Akkermansia muciniphila Amuc_1770 (Transcriptional regulator, AsnC family)

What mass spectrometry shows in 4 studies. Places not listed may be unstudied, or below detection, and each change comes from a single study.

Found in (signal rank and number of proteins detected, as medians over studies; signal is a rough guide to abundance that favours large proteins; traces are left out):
* cultured cells  #270 of 950 (2 studies, 230 to 320)
* feces (Mus musculus with Bacteroides caecimuris with Akkermansia muciniphila)  #2300 of 3900 (1 study)

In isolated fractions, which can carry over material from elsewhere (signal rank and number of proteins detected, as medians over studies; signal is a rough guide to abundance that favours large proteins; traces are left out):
* cultured cells, EV-free supernatant  #300 of 1000 (1 study)

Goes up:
* added Akkermansia muciniphila vs Bacteroides caecimuris alone, in control mice [feces of gnotobiotic mice colonized with Bacteroides caecimuris]: quantified only in wild type, +Akkermansia (n=6)
* added Akkermansia muciniphila vs Bacteroides caecimuris alone, in Hsp60-deleted mice [feces of gnotobiotic mice colonized with Bacteroides caecimuris]: quantified only in Hsp60 deletion, +Akkermansia (n=6)

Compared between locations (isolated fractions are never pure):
* extracellular vesicles vs EV-free supernatant [secreted fractions of Akkermansia muciniphila culture medium]: 3.6× lower (n=3)